== LPC 20:4 (entries 1 to 177 of 354) ==

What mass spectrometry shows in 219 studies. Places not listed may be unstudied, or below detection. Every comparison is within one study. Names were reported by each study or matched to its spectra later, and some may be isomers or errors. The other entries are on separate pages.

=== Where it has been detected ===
  blood plasma (Homo sapiens) [36 studies]
  liver (Mus musculus) [17 studies]
  blood plasma (Mus musculus) [17 studies]
  blood serum (Homo sapiens) [16 studies]
  blood serum (Mus musculus) [7 studies]
  heart (Mus musculus) [5 studies]
  blood plasma (Rattus norvegicus) [5 studies]
  feces (Homo sapiens) [4 studies]
  brain (Mus musculus) [4 studies]
  kidney (Mus musculus) [4 studies]
  cerebral cortex (Mus musculus) [4 studies]
  skeletal muscle (Mus musculus) [3 studies]
  cecal contents (Mus musculus) [3 studies]
  sciatic nerve (Mus musculus) [3 studies]
  lung (Mus musculus) [3 studies]
  blood serum (Rattus norvegicus) [3 studies]
  breast cancer cell lines (Homo sapiens) [2 studies]
  kidney cancer cell lines (Homo sapiens) [2 studies]
  liver cancer cell lines (Homo sapiens) [2 studies]
  prostate cancer cell lines (Homo sapiens) [2 studies]
  stomach cancer cell lines (Homo sapiens) [2 studies]
  thyroid cancer cells (Homo sapiens) [2 studies]
  urinary tract cancer cells (Homo sapiens) [2 studies]
  HEK293 cells (Homo sapiens) [2 studies]
  subcutaneous adipose tissue (Homo sapiens) [2 studies]
  visceral adipose tissue (Homo sapiens) [2 studies]
  glioblastoma stem cells (Homo sapiens) [2 studies]
  urine (Homo sapiens) [2 studies]
  liver (Homo sapiens) [2 studies]
  umbilical cord blood plasma (Homo sapiens) [2 studies]
  left ventricle (Homo sapiens) [2 studies]
  Hep3B cells (Homo sapiens) [2 studies]
  ear skin (Mus musculus) [2 studies]
  retina (Mus musculus) [2 studies]
  bone marrow-derived macrophages (Mus musculus) [2 studies]
  basal ganglia (Mus musculus) [2 studies]
  cerebellum (Mus musculus) [2 studies]
  hippocampus (Mus musculus) [2 studies]
  hypothalamus (Mus musculus) [2 studies]
  medulla (Mus musculus) [2 studies]
  midbrain (Mus musculus) [2 studies]
  olfactory bulb (Mus musculus) [2 studies]
  pons (Mus musculus) [2 studies]
  thalamus (Mus musculus) [2 studies]
  lung airways (Mus musculus) [2 studies]
  CD8+ T cells (Mus musculus) [2 studies]
  feces (Mus musculus) [2 studies]
  cerebrum (Mus musculus) [2 studies]
  colon (Rattus norvegicus) [2 studies]
  liver (Rattus norvegicus) [2 studies]
  bulb (Allium sativum) [1 study]
  blood plasma (Bos taurus) [1 study]
  blood serum (Bos taurus) [1 study]
  duodenum (Canis lupus familiaris) [1 study]
  ileum (Canis lupus familiaris) [1 study]
  blood plasma (Canis lupus familiaris) [1 study]
  mother bulb (Corydalis yanhusuo) [1 study]
  son bulb (Corydalis yanhusuo) [1 study]
  skeletal muscle (Danio rerio) [1 study]
  head (Drosophila melanogaster) [1 study]
  autonomic ganglia cancer cell lines (Homo sapiens) [1 study]
  biliary tract cancer cell lines (Homo sapiens) [1 study]
  bone cancer cell lines (Homo sapiens) [1 study]
  central nervous system cancer cell lines (Homo sapiens) [1 study]
  endometrium cancer cell lines (Homo sapiens) [1 study]
  haematopoietic and lymphoid cancer cell lines (Homo sapiens) [1 study]
  large intestine cancer cell lines (Homo sapiens) [1 study]
  lung cancer cell lines (Homo sapiens) [1 study]
  esophagus cancer cell lines (Homo sapiens) [1 study]
  ovary cancer cell lines (Homo sapiens) [1 study]
  pancreas cancer cell lines (Homo sapiens) [1 study]
  pleura cancer cell lines (Homo sapiens) [1 study]
  salivary gland cancer cell lines (Homo sapiens) [1 study]
  skin cancer cell lines (Homo sapiens) [1 study]
  soft tissue cancer cell lines (Homo sapiens) [1 study]
  upper aerodigestive tract cancer cell lines (Homo sapiens) [1 study]
  dried blood spots (Homo sapiens) [1 study]
  Huh-7 Lok cells (Homo sapiens) [1 study]
  GSC 8-11 cells (Homo sapiens) [1 study]
  skeletal muscle (Homo sapiens) [1 study]
  muscle (Homo sapiens) [1 study]
  AML cell lines (Homo sapiens) [1 study]
  B-cell ALL cell lines (Homo sapiens) [1 study]
  B-cell lymphoma cell lines (Homo sapiens) [1 study]
  CML cell lines (Homo sapiens) [1 study]
  Ewing sarcoma cell lines (Homo sapiens) [1 study]
  T-cell ALL cell lines (Homo sapiens) [1 study]
  T-cell lymphoma cell lines (Homo sapiens) [1 study]
  bile duct cancer cell lines (Homo sapiens) [1 study]
  chondrosarcoma cell lines (Homo sapiens) [1 study]
  colorectal cancer cell lines (Homo sapiens) [1 study]
  endometrial cancer cell lines (Homo sapiens) [1 study]
  esophageal cancer cell lines (Homo sapiens) [1 study]
  giant cell tumor cells (Homo sapiens) [1 study]
  glioma cells (Homo sapiens) [1 study]
  other leukemia cell lines (Homo sapiens) [1 study]
  NSCLC cell lines (Homo sapiens) [1 study]
  small cell lung cancer cells (Homo sapiens) [1 study]
  Burkitt lymphoma cell lines (Homo sapiens) [1 study]
  diffuse large B-cell lymphoma cell lines (Homo sapiens) [1 study]
  Hodgkin lymphoma cell lines (Homo sapiens) [1 study]
  medulloblastoma cell lines (Homo sapiens) [1 study]
  melanoma cell lines (Homo sapiens) [1 study]
  mesothelioma cell lines (Homo sapiens) [1 study]
  multiple myeloma cells (Homo sapiens) [1 study]
  neuroblastoma cell lines (Homo sapiens) [1 study]
  osteosarcoma cell lines (Homo sapiens) [1 study]
  ovarian cancer cell lines (Homo sapiens) [1 study]
  pancreatic cancer cell lines (Homo sapiens) [1 study]
  soft tissue sarcoma cells (Homo sapiens) [1 study]
  upper aerodigestive cancer cells (Homo sapiens) [1 study]
  K562 cells (Homo sapiens) [1 study]
  iPSC-derived cardiomyocytes (Homo sapiens) [1 study]
  tongue (Homo sapiens) [1 study]
  dedifferentiated liposarcoma cells (Homo sapiens) [1 study]
  breast milk (Homo sapiens) [1 study]
  jejunum lumen (Homo sapiens) [1 study]
  melanoma xenograft tumor (Homo sapiens with Mus musculus) [1 study]
  esophagus (Homo sapiens) [1 study]
  22Rv1 cells (Homo sapiens) [1 study]
  induced pluripotent stem cells (Homo sapiens) [1 study]
  pluripotent stem cells (Homo sapiens) [1 study]
  definitive endoderm (Homo sapiens) [1 study]
  anterior foregut endoderm (Homo sapiens) [1 study]
  lung progenitor cells (Homo sapiens) [1 study]
  hepatocytes (Homo sapiens) [1 study]
  cord blood plasma (Homo sapiens) [1 study]
  bone (Homo sapiens) [1 study]
  brain organoids (Homo sapiens) [1 study]
  adipose stem cells (Homo sapiens) [1 study]
  HEK293T cells (Homo sapiens) [1 study]
  superior frontal grey matter (Homo sapiens) [1 study]
  superior frontal white matter (Homo sapiens) [1 study]
  superior parietal grey matter (Homo sapiens) [1 study]
  superior parietal white matter (Homo sapiens) [1 study]
  thyroid (Homo sapiens) [1 study]
  A375 cells (Homo sapiens) [1 study]
  hippocampus (Homo sapiens) [1 study]
  MDA-MB-231 cells (Homo sapiens) [1 study]
  aortic valve (Homo sapiens) [1 study]
  U2OS cells (Homo sapiens) [1 study]
  MCF-7 cells (Homo sapiens) [1 study]
  T-47D cells (Homo sapiens) [1 study]
  A549 cells (Homo sapiens) [1 study]
  ARPE-19 cells (Homo sapiens) [1 study]
  MIA PaCa-2 cells (Homo sapiens) [1 study]
  iPSC-derived microglia (Homo sapiens) [1 study]
  frontal cortex (Homo sapiens) [1 study]
  blood (Homo sapiens) [1 study]
  foreskin fibroblasts (Homo sapiens with human cytomegalovirus) [1 study]
  temporal cortex (Brodmann area 38) (Homo sapiens) [1 study]
  RCC4 cells (Homo sapiens) [1 study]
  dorsolateral prefrontal cortex (Homo sapiens) [1 study]
  HT-1080 cells (Homo sapiens) [1 study]
  white adipose tissue (Homo sapiens) [1 study]
  liver (Macaca fascicularis) [1 study]
  hepatic portal vein serum (Macaca fascicularis) [1 study]
  blood serum (Macaca fascicularis) [1 study]
  blood plasma (Mesocricetus auratus) [1 study]
  juvenile whole animal (Metacarcinus magister) [1 study]
  whole animal (Metacarcinus magister) [1 study]
  C2C12 cells (Mus musculus) [1 study]
  adrenal gland (Mus musculus) [1 study]
  brown adipose tissue (Mus musculus) [1 study]
  eye (Mus musculus) [1 study]
  small intestine (Mus musculus) [1 study]
  testis (Mus musculus) [1 study]
  white adipose tissue (Mus musculus) [1 study]
  bone marrow (Mus musculus) [1 study]
  proximal small intestine (Mus musculus) [1 study]
  distal small intestine (Mus musculus) [1 study]
  gastric antrum (Mus musculus) [1 study]
  gastric corpus (Mus musculus) [1 study]
  dorsal root ganglion (Mus musculus) [1 study]
  epididymal adipose tissue (Mus musculus) [1 study]
  blood (Mus musculus) [1 study]
  entorhinal cortex (Mus musculus) [1 study]